== Transcription factor MafG (Mafg) in Cricetulus griseus [G3GXB7] ==

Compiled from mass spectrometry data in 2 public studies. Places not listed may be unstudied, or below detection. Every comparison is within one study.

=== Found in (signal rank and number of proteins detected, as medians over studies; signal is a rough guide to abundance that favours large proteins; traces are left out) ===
- CHO-K1 cells — no. 2700 of 5500 (1 study)
- CHO-K1GS cells — no. 3200 of 4700 (1 study)

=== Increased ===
- non-antibody-producing CHO-K1GS cells grown in shake-flask culture | stationary phase (168 h) vs exponential growth phase (96 h) | 1.9× (n=4)